# Innexin inx2 (Inx2), Drosophila melanogaster

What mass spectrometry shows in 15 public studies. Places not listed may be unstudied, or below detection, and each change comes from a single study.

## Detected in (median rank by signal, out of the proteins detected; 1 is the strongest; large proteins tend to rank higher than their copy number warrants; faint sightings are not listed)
- head  #270 of 4600 (4 studies, 180 to 620)
- prepupa  #670 of 6900 (1 study)
- trachea  #340 of 700 (1 study)
- whole body  #750 of 3100 (3 studies, 500 to 820)
- larva  #980 of 5100 (2 studies, 770 to 1200)
- female reproductive tract  #780 of 1700 (1 study)
- midgut  #950 of 2400 (1 study)
- flight muscle  #1000 of 2200 (1 study)
- testis  #3700 of 5700 (1 study)

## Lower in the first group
- POLγ exonuclease-deficient mtDNA mutator vs tamas wild-type control, in fat body of third instar Drosophila melanogaster larvae: 1.5x (n=4)
- P. entomophila infection (16 h) vs uninfected, in dissected guts of adult male Drosophila melanogaster: 2x (n=5)
- P. entomophila infection (16 h) vs uninfected, in dissected guts of adult female Drosophila melanogaster: 2.8x (n=5)
- salm knockdown vs wild type, in indirect flight muscles of adult Drosophila melanogaster: 2.4x (n=2)